## bhmt Betaine--homocysteine S-methyltransferase 1, Danio rerio

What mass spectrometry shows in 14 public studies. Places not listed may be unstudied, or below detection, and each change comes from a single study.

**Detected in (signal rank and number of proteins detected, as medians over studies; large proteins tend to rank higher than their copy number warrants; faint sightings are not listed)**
* liver — rank 12 of 3000 (2 studies, 8 to 17)
* embryo — rank 38 of 4100 (2 studies, 34 to 43)
* larval trunk — rank 140 of 5700 (1 study)
* testis — rank 67 of 1100 (1 study)
* larva — rank 270 of 1300 (3 studies, 81 to 770)
* gut — rank 240 of 480 (1 study)
* gastrointestinal tract — rank 520 of 1700 (1 study)
* brain — rank 390 of 800 (1 study)
* ventricle — rank 1400 of 5000 (1 study)
* heart — rank 740 of 1200 (1 study)
* atrium — rank 1700 of 5300 (1 study)
* sperm — rank 2300 of 4700 (1 study)